Protein content of immunodepleted preoperative serum from human IDH-wildtype glioblastoma patients [1-435 of 871]

Blood serum was collected before surgery from patients with IDH-wildtype glioblastoma who went on to be short- or long-term survivors. The 14 most abundant serum proteins, including albumin, immunoglobulins, transferrin, fibrinogen, apolipoproteins A-I and A-II, complement C3 and transthyretin, were removed with an antibody column to reveal lower-abundance proteins. The remaining proteins were digested and measured by label-free data-independent acquisition mass spectrometry.

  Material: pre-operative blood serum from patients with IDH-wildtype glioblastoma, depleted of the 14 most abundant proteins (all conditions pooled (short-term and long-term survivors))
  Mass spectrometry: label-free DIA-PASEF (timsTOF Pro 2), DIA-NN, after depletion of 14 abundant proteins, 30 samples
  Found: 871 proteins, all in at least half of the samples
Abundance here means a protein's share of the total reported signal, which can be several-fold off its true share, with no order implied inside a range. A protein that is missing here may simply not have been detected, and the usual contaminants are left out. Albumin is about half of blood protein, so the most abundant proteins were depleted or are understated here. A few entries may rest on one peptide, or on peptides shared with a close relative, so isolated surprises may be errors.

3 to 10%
  APOA1 – Apolipoprotein A-I
  C3 – Complement C3
  HPX – Hemopexin
  VTN – Vitronectin

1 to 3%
  A1BG – Alpha-1B-glycoprotein
  AFM – Afamin
  AGT – Angiotensinogen
  AHSG – Alpha-2-HS-glycoprotein
  APOA2 – Apolipoprotein A-II
  APOA4 – Apolipoprotein A-IV
  APOB – Apolipoprotein B-100
  APOC2 – Apolipoprotein C-II
  APOD – Apolipoprotein D
  APOE – Apolipoprotein E
  APOH – Beta-2-glycoprotein 1
  AZGP1 – Zinc-alpha-2-glycoprotein
  CFB – Complement factor B
  F2 – Prothrombin
  FN1 – Fibronectin
  GC – Vitamin D-binding protein
  ITIH1 – Inter-alpha-trypsin inhibitor heavy chain H1
  ITIH2 – Inter-alpha-trypsin inhibitor heavy chain H2
  ITIH4 – Inter-alpha-trypsin inhibitor heavy chain H4
  KNG1 – Kininogen-1
  PLG – Plasminogen
  PON1 – Serum paraoxonase/arylesterase 1
  PPBP – Platelet basic protein
  SERPINA3 – Alpha-1-antichymotrypsin
  SERPINC1 – Antithrombin-III
  SERPIND1 – Heparin cofactor 2
  SERPING1 – Plasma protease C1 inhibitor
  TTR – Transthyretin

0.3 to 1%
  A2M – Alpha-2-macroglobulin
  AMBP – Protein AMBP
  APCS – Serum amyloid P-component
  APOC3 – Apolipoprotein C-III
  APOM – Apolipoprotein M
  C1QA – Complement C1q subcomponent subunit A
  C1QB – Complement C1q subcomponent subunit B
  C1QC – Complement C1q subcomponent subunit C
  C1R – Complement C1r subcomponent
  C1S – Complement C1s subcomponent
  C2 – Complement C2
  C4A – Complement C4-A
  C4B – Complement C4-B
  C4BPA – C4b-binding protein alpha chain
  C5 – Complement C5
  C7 – Complement component C7
  C8A – Complement component C8 alpha chain
  C8B – Complement component C8 beta chain
  C8G – Complement component C8 gamma chain
  C9 – Complement component C9
  CFH – Complement factor H
  CLU – Clusterin
  CP – Ceruloplasmin
  CPN1 – Carboxypeptidase N catalytic chain
  CPN2 – Carboxypeptidase N subunit 2
  F10 – Coagulation factor X
  F12 – Coagulation factor XII
  GSN – Gelsolin
  HABP2 – Factor VII-activating protease
  HRG – Histidine-rich glycoprotein
  IGFALS – Insulin-like growth factor-binding protein complex acid labile subunit
  KLKB1 – Plasma kallikrein
  LRG1 – Leucine-rich alpha-2-glycoprotein
  LUM – Lumican
  ORM1 – Alpha-1-acid glycoprotein 1
  PGLYRP2 – N-acetylmuramoyl-L-alanine amidase
  PROS1 – Vitamin K-dependent protein S
  RBP4 – Retinol-binding protein 4
  SAA4 – Serum amyloid A-4 protein
  SERPINA4 – Kallistatin
  SERPINA6 – Corticosteroid-binding globulin
  SERPINF1 – Pigment epithelium-derived factor
  SERPINF2 – Alpha-2-antiplasmin

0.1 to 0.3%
  APOC1 – Apolipoprotein C-I
  APOC4 – Apolipoprotein C-IV
  APOL1 – Apolipoprotein L1
  BCHE – Cholinesterase
  C1RL – Complement C1r subcomponent-like protein
  C6 – Complement component C6
  CA1 – Carbonic anhydrase 1
  CFI – Complement factor I
  CLEC3B – Tetranectin
  CNDP1 – Beta-Ala-His dipeptidase
  CPB2 – Carboxypeptidase B2
  CST3 – Cystatin-C
  ECM1 – Extracellular matrix protein 1
  F9 – Coagulation factor IX
  FCN3 – Ficolin-3
  FETUB – Fetuin-B
  FGA – Fibrinogen alpha chain
  GP1BA – Platelet glycoprotein Ib alpha chain
  GPLD1 – Phosphatidylinositol-glycan-specific phospholipase D
  GPX3 – Glutathione peroxidase 3
  HGFAC – Hepatocyte growth factor activator serine protease
  IGFBP3 – Insulin-like growth factor-binding protein 3
  ITIH3 – Inter-alpha-trypsin inhibitor heavy chain H3
  LCAT – Phosphatidylcholine-sterol acyltransferase
  LYZ – Lysozyme C
  ORM2 – Alpha-1-acid glycoprotein 2
  PLTP – Phospholipid transfer protein
  PON3 – Serum paraoxonase/lactonase 3
  PZP – Pregnancy zone protein
  SELENOP – Selenoprotein P
  SERPINA10 – Protein Z-dependent protease inhibitor
  SERPINA7 – Thyroxine-binding globulin
  THBS1 – Thrombospondin-1

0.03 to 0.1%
  ADIPOQ – Adiponectin
  ALDH1A3 – Retinaldehyde dehydrogenase 3
  APMAP – Adipocyte plasma membrane-associated protein
  APOF – Apolipoprotein F
  ATRN – Attractin
  BAIAP3 – BAI1-associated protein 3
  BARHL1 – BarH-like 1 homeobox protein
  BTD – Biotinidase
  C4BPB – C4b-binding protein beta chain
  CA2 – Carbonic anhydrase 2
  CCDC13 – Coiled-coil domain-containing protein 13
  CD14 – Monocyte differentiation antigen CD14
  CD44 – CD44 antigen
  CD5L – CD5 antigen-like
  CDH5 – Cadherin-5
  CFD – Complement factor D
  CRP – C-reactive protein
  CRTAC1 – Cartilage acidic protein 1
  DBH – Dopamine beta-hydroxylase
  ECPAS – Proteasome adapter and scaffold protein ECM29
  F11 – Coagulation factor XI
  F5 – Coagulation factor V
  FBLN1 – Fibulin-1
  FCGBP – IgGFc-binding protein
  FCN2 – Ficolin-2
  GAPDH – Glyceraldehyde-3-phosphate dehydrogenase
  GP5 – Platelet glycoprotein V
  HBA1 – Hemoglobin subunit alpha
  HBB – Hemoglobin subunit beta
  IDE – Insulin-degrading enzyme
  IQGAP1 – Ras GTPase-activating-like protein IQGAP1
  ITIH5 – Inter-alpha-trypsin inhibitor heavy chain H5
  KRT7 – Keratin, type II cytoskeletal 7
  LBP – Lipopolysaccharide-binding protein
  LGALS3BP – Galectin-3-binding protein
  LPA – Apolipoprotein(a)
  MASP1 – Mannan-binding lectin serine protease 1
  MASP2 – Mannan-binding lectin serine protease 2
  MBL2 – Mannose-binding protein C
  MCAM – Cell surface glycoprotein MUC18
  MED23 – Mediator of RNA polymerase II transcription subunit 23
  MST1 – Hepatocyte growth factor-like protein
  OTOGL – Otogelin-like protein
  PCYOX1 – Prenylcysteine oxidase 1
  PRG4 – Proteoglycan 4
  PROC – Vitamin K-dependent protein C
  PROZ – Vitamin K-dependent protein Z
  PRPF8 – Pre-mRNA-processing-splicing factor 8
  PVR – Poliovirus receptor
  QSOX1 – Sulfhydryl oxidase 1
  RASSF5 – Ras association domain-containing protein 5
  RCN1 – Reticulocalbin-1
  REC8 – Meiotic recombination protein REC8 homolog
  RELN – Reelin
  S100A8 – Protein S100-A8
  S100A9 – Protein S100-A9
  SAA1 – Serum amyloid A-1 protein
  SELL – L-selectin
  SERPINA5 – Plasma serine protease inhibitor
  SHBG – Sex hormone-binding globulin
  SPARC – SPARC
  SPTA1 – Spectrin alpha chain, erythrocytic 1
  SPTB – Spectrin beta chain, erythrocytic
  SRGN – Serglycin
  TGFBI – Transforming growth factor-beta-induced protein ig-h3
  VASN – Vasorin
  VWF – von Willebrand factor
  WDR87 – WD repeat-containing protein 87

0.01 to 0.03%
  ACTBL2 – Beta-actin-like protein 2
  ADAMTS13 – A disintegrin and metalloproteinase with thrombospondin motifs 13
  ALB – Albumin
  ALDOA – Fructose-bisphosphate aldolase A
  ALDOB – Fructose-bisphosphate aldolase B
  ANPEP – Aminopeptidase N
  AOC3 – Amine oxidase [copper-containing] 3
  B2M – Beta-2-microglobulin
  BLVRB – Flavin reductase (NADPH)
  BST1 – ADP-ribosyl cyclase/cyclic ADP-ribose hydrolase 2
  CAMP – Cathelicidin antimicrobial peptide
  CAT – Catalase
  CAVIN2 – Caveolae-associated protein 2
  CDH1 – Cadherin-1
  CDH13 – Cadherin-13
  CFHR5 – Complement factor H-related protein 5
  CFL1 – Cofilin-1
  CFP – Properdin
  CHAD – Chondroadherin
  CHL1 – Neural cell adhesion molecule L1-like protein
  COL18A1 – Collagen alpha-1(XVIII) chain
  COL6A3 – Collagen alpha-3(VI) chain
  COLEC10 – Collectin-10
  COLEC11 – Collectin-11
  COMP – Cartilage oligomeric matrix protein
  CSF1R – Macrophage colony-stimulating factor 1 receptor
  CTBS – Di-N-acetylchitobiase
  CTSD – Cathepsin D
  DNAH7 – Dynein axonemal heavy chain 7
  EFEMP1 – EGF-containing fibulin-like extracellular matrix protein 1
  ENO1 – Alpha-enolase
  F13B – Coagulation factor XIII B chain
  F7 – Coagulation factor VII
  FLNA – Filamin-A
  FTL – Ferritin light chain
  GBP1 – Guanylate-binding protein 1
  GGH – Gamma-glutamyl hydrolase
  GNPTG – N-acetylglucosamine-1-phosphotransferase subunit gamma
  GPNMB – Transmembrane glycoprotein NMB
  H4C1 – Histone H4
  HEXB – Beta-hexosaminidase subunit beta
  HSP90B1 – Endoplasmin
  HSPA5 – Endoplasmic reticulum chaperone BiP
  ICAM2 – Intercellular adhesion molecule 2
  ICOSLG – ICOS ligand
  IGFBP2 – Insulin-like growth factor-binding protein 2
  IGFBP4 – Insulin-like growth factor-binding protein 4
  IGFBP5 – Insulin-like growth factor-binding protein 5
  IL1RAP – Interleukin-1 receptor accessory protein
  ISYNA1 – Inositol-3-phosphate synthase 1
  ITSN1 – Intersectin-1
  LAMP1 – Lysosome-associated membrane glycoprotein 1
  LAMP2 – Lysosome-associated membrane glycoprotein 2
  LCN2 – Neutrophil gelatinase-associated lipocalin
  LCP1 – Plastin-2
  LDHA – L-lactate dehydrogenase A chain
  LDHB – L-lactate dehydrogenase B chain
  LMAN2 – Vesicular integral-membrane protein VIP36
  LTF – Lactotransferrin
  LYVE1 – Lymphatic vessel endothelial hyaluronic acid receptor 1
  MAN1A1 – Mannosyl-oligosaccharide 1,2-alpha-mannosidase IA
  MAP3K11 – Mitogen-activated protein kinase kinase kinase 11
  MEGF8 – Multiple epidermal growth factor-like domains protein 8
  MENT – Protein MENT
  MMP9 – Matrix metalloproteinase-9
  MMRN1 – Multimerin-1
  MMRN2 – Multimerin-2
  MPO – Myeloperoxidase
  NASP – Nuclear autoantigenic sperm protein
  NCAM1 – Neural cell adhesion molecule 1
  NRP1 – Neuropilin-1
  OAF – Out at first protein homolog
  OLFM1 – Noelin
  PCOLCE – Procollagen C-endopeptidase enhancer 1
  PCSK9 – Proprotein convertase subtilisin/kexin type 9
  PDLIM1 – PDZ and LIM domain protein 1
  PEPD – Xaa-Pro dipeptidase
  PFN1 – Profilin-1
  PGK1 – Phosphoglycerate kinase 1
  PI16 – Peptidase inhibitor 16
  PKM – Pyruvate kinase PKM
  PLA2G7 – Platelet-activating factor acetylhydrolase
  PLXDC2 – Plexin domain-containing protein 2
  PODXL – Podocalyxin
  PPFIBP1 – Liprin-beta-1
  PPIA – Peptidyl-prolyl cis-trans isomerase A
  PPIB – Peptidyl-prolyl cis-trans isomerase B
  PRDX2 – Peroxiredoxin-2
  PROCR – Endothelial protein C receptor
  PRSS12 – Neurotrypsin
  PTGDS – Prostaglandin-H2 D-isomerase
  PTPRG – Receptor-type tyrosine-protein phosphatase gamma
  S100A6 – Protein S100-A6
  SAA2 – Serum amyloid A-2 protein
  SCML4 – Sex comb on midleg-like protein 4
  SERPINE1 – Plasminogen activator inhibitor 1
  SGO2 – Shugoshin 2
  SOD3 – Extracellular superoxide dismutase [Cu-Zn]
  SPARCL1 – SPARC-like protein 1
  SPP2 – Secreted phosphoprotein 24
  SPTBN5 – Spectrin beta chain, non-erythrocytic 5
  TAGLN2 – Transgelin-2
  TAZ
  TIMP1 – Metalloproteinase inhibitor 1
  TNXB – Tenascin-X
  TREML1 – Trem-like transcript 1 protein
  TSPYL1 – Testis-specific Y-encoded-like protein 1
  VCAM1 – Vascular cell adhesion protein 1
  VCL – Vinculin
  VNN1 – Pantetheinase
  ZNF550 – Zinc finger protein 550

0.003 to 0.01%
  ABI3BP – Target of Nesh-SH3
  ACAN – Aggrecan core protein
  ACE – Angiotensin-converting enzyme
  ACTN4 – Alpha-actinin-4
  ADAMTSL4 – ADAMTS-like protein 4
  ADGRG6 – Adhesion G-protein coupled receptor G6
  ALCAM – CD166 antigen
  ANG – Angiogenin
  ANGPTL3 – Angiopoietin-related protein 3
  APP – Amyloid-beta precursor protein
  ARHGEF11 – Rho guanine nucleotide exchange factor 11
  ART3 – Ecto-ADP-ribosyltransferase 3
  AXL – Tyrosine-protein kinase receptor UFO
  B3GNT2 – N-acetyllactosaminide beta-1,3-N-acetylglucosaminyltransferase 2
  B4GALT1 – Beta-1,4-galactosyltransferase 1
  B4GAT1 – Beta-1,4-glucuronyltransferase 1
  BLMH – Bleomycin hydrolase
  BPGM – Bisphosphoglycerate mutase
  CA3 – Carbonic anhydrase 3
  CACNA2D1 – Voltage-dependent calcium channel subunit alpha-2/delta-1
  CADM1 – Cell adhesion molecule 1
  CALR – Calreticulin
  CALU – Calumenin
  CCL14 – C-C motif chemokine 14
  CD109 – CD109 antigen
  CD93 – Complement component C1q receptor
  CDH2 – Cadherin-2
  CEP162 – Centrosomal protein of 162 kDa
  CETP – Cholesteryl ester transfer protein
  CLIC1 – Chloride intracellular channel protein 1
  CLSTN1 – Calsyntenin-1
  CNTFR – Ciliary neurotrophic factor receptor subunit alpha
  CNTN1 – Contactin-1
  CNTN3 – Contactin-3
  COL6A1 – Collagen alpha-1(VI) chain
  CORO1A – Coronin-1A
  COTL1 – Coactosin-like protein
  CPQ – Carboxypeptidase Q
  CST6 – Cystatin-M
  CTSB – Cathepsin B
  DAG1 – Dystroglycan 1
  DPCD – Protein DPCD
  DPEP2 – Dipeptidase 2
  DPP4 – Dipeptidyl peptidase 4
  DSG2 – Desmoglein-2
  EEF2 – Elongation factor 2
  ENG – Endoglin
  ENPP2 – Autotaxin
  EXOSC8 – Exosome complex component RRP43
  F13A1 – Coagulation factor XIII A chain
  FABP1 – Fatty acid-binding protein, liver
  FAH – Fumarylacetoacetase
  FAM20C – Extracellular serine/threonine protein kinase FAM20C
  FCGR3A – Low affinity immunoglobulin gamma Fc region receptor III-A
  FERMT3 – Fermitin family homolog 3
  FGB – Fibrinogen beta chain
  FKBP1A – Peptidyl-prolyl cis-trans isomerase FKBP1A
  FSTL1 – Follistatin-related protein 1
  FTH1 – Ferritin heavy chain
  FUCA1 – Tissue alpha-L-fucosidase
  FUCA2 – Plasma alpha-L-fucosidase
  GLIPR2 – Golgi-associated plant pathogenesis-related protein 1
  GPI – Glucose-6-phosphate isomerase
  GSS – Glutathione synthetase
  GSTO1 – Glutathione S-transferase omega-1
  H6PD – GDH/6PGL endoplasmic bifunctional protein
  HLA-A – HLA class I histocompatibility antigen, A alpha chain
  HP – Haptoglobin
  HPSE – Heparanase
  HSPA8 – Heat shock cognate 71 kDa protein
  HSPG2 – Basement membrane-specific heparan sulfate proteoglycan core protein
  HYOU1 – Hypoxia up-regulated protein 1
  ICAM1 – Intercellular adhesion molecule 1
  ICAM3 – Intercellular adhesion molecule 3
  IGDCC4 – Immunoglobulin superfamily DCC subclass member 4
  IGF1 – Insulin-like growth factor 1
  IGFBP6 – Insulin-like growth factor-binding protein 6
  IGFBP7 – Insulin-like growth factor-binding protein 7
  IGHM – Immunoglobulin heavy constant mu
  IL6ST – Interleukin-6 receptor subunit beta
  INHBC – Inhibin beta C chain
  ITGB1 – Integrin beta-1
  ITGB6 – Integrin beta-6
  JCHAIN – Immunoglobulin J chain
  KIT – Mast/stem cell growth factor receptor Kit
  LAMB1 – Laminin subunit beta-1
  LGALSL – Galectin-related protein
  LILRA1 – Leukocyte immunoglobulin-like receptor subfamily A member 1
  LILRA3 – Leukocyte immunoglobulin-like receptor subfamily A member 3
  LRP1 – Prolow-density lipoprotein receptor-related protein 1
  LTBP1 – Latent-transforming growth factor beta-binding protein 1
  MAN2A1 – Alpha-mannosidase 2
  MB – Myoglobin
  MDH1 – Malate dehydrogenase, cytoplasmic
  MINPP1 – Multiple inositol polyphosphate phosphatase 1
  MMP2 – 72 kDa type IV collagenase
  MRM2 – rRNA methyltransferase 2, mitochondrial
  MSN – Moesin
  MYH9 – Myosin-9
  NAGLU – Alpha-N-acetylglucosaminidase
  NEO1 – Neogenin
  NID1 – Nidogen-1
  OGN – Mimecan
  P4HB – Protein disulfide-isomerase
  PAICS – Bifunctional phosphoribosylaminoimidazole carboxylase/phosphoribosylaminoimidazole succinocarboxamide synthetase
  PARK7 – Parkinson disease protein 7
  PDIA3 – Protein disulfide-isomerase A3
  PEBP1 – Phosphatidylethanolamine-binding protein 1
  PEBP4 – Phosphatidylethanolamine-binding protein 4
  PGD – 6-phosphogluconate dehydrogenase, decarboxylating
  PLXNB1 – Plexin-B1
  POSTN – Periostin
  PRDX6 – Peroxiredoxin-6
  PRG2 – Bone marrow proteoglycan
  PSMA1 – Proteasome subunit alpha type-1
  PTPRF – Receptor-type tyrosine-protein phosphatase F
  PTPRJ – Receptor-type tyrosine-protein phosphatase eta
  PTPRM – Receptor-type tyrosine-protein phosphatase mu
  RARRES2 – Retinoic acid receptor responder protein 2
  RNASE2 – Non-secretory ribonuclease
  ROBO4 – Roundabout homolog 4
  RTN4RL2 – Reticulon-4 receptor-like 2
  S100A4 – Protein S100-A4
  S100P – Protein S100-P
  SELENBP1 – Methanethiol oxidase
  SEMA4B – Semaphorin-4B
  SERPINA11 – Serpin A11
  SH3BGRL3 – SH3 domain-binding glutamic acid-rich-like protein 3
  SLC3A2 – Amino acid transporter heavy chain SLC3A2
  SLIT1 – Slit homolog 1 protein
  SOD1 – Superoxide dismutase [Cu-Zn]
  SSC5D – Soluble scavenger receptor cysteine-rich domain-containing protein SSC5D
  TALDO1 – Transaldolase
  TGFB1 – Transforming growth factor beta-1 proprotein
  TK2 – Thymidine kinase 2, mitochondrial
  TKT – Transketolase
  TLN1 – Talin-1
  TMEM39B – Transmembrane protein 39B
  TNC – Tenascin
  TPI1 – Triosephosphate isomerase
  TPM3 – Tropomyosin alpha-3 chain
  TPM4 – Tropomyosin alpha-4 chain
  TSR1 – Pre-rRNA-processing protein TSR1 homolog
  TTN – Titin
  TUBA4A – Tubulin alpha-4A chain
  TXN – Thioredoxin
  UMOD – Uromodulin
  YWHAZ – 14-3-3 protein zeta/delta

Apolipoproteins, complement factors, protease inhibitors of the serpin and inter-alpha-trypsin inhibitor families, and coagulation proteins dominate, as expected for serum after depletion. Several targets of the depletion column, such as apolipoprotein A-I, apolipoprotein A-II, complement C3 and transthyretin, still rank near the top because removal is incomplete, so their ranks do not reflect native serum abundance.